**NAA10 – N-terminal acetyltransferase A complex catalytic subunit NAA10, Arabidopsis thaliana**

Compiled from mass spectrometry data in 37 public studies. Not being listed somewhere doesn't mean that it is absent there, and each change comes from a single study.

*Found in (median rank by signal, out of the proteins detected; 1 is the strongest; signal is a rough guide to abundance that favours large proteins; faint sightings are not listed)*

mature pollen	#670 of 3700 (1 study)
cell suspension culture	#1500 of 4800 (1 study)
seed	#1900 of 7800 (1 study)
cultured cells	#1800 of 4700 (2 studies, 1400 to 2100)
embryo	#1200 of 1900 (1 study)
rosette	#1600 of 3100 (4 studies, 1100 to 2000)
shoot	#2200 of 5200 (4 studies, 1800 to 3900)
seedling	#2200 of 4900 (11 studies, middle half 2000 to 2500)
whole plant	#2200 of 4600 (5 studies, 2000 to 3000)
root	#2600 of 5700 (6 studies, 1400 to 4900)

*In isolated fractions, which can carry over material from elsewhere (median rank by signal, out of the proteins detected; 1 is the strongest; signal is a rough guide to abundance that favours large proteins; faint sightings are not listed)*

cell suspension culture, soluble fraction	#760 of 6000 (1 study)
chloroplasts	#770 of 3700 (1 study)
seed, polysomes	#1500 of 6400 (1 study)

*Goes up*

3-day-old Arabidopsis thaliana seedlings; bpg2-2 mutant vs wild type: 2.1× (n=3)
3-day-old Arabidopsis thaliana seedlings; bpg2 mutant with heterozygous uS10c deletion vs wild type: 1.9× (n=3)

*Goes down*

seeds of Arabidopsis thaliana accession Cvi-0 vs seeds of Arabidopsis thaliana accession Col-0; Cvi-0 vs Col-0, imbibed seeds, polysomal fraction: 2.1× (n=3)
Arabidopsis thaliana Col-0 plants; carbon starvation vs control with carbon: 72× (n=4)
Arabidopsis thaliana Col-0 plants; nitrogen starvation vs control with nitrogen: 6.3× (n=4)
Arabidopsis thaliana plants; carbon starvation vs control with carbon, in atg5 knockout: 13× (n=4)
Arabidopsis thaliana plants; nitrogen starvation vs control with nitrogen, in atg5 knockout: 5.2× (n=4); this study has 3 more such comparisons

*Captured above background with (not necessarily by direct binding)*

shoots of 3-week-old Arabidopsis thaliana seedlings; 5PCP-InsP5 bead pull-down vs control beads: quantified only in InsP7 analog beads (n=2)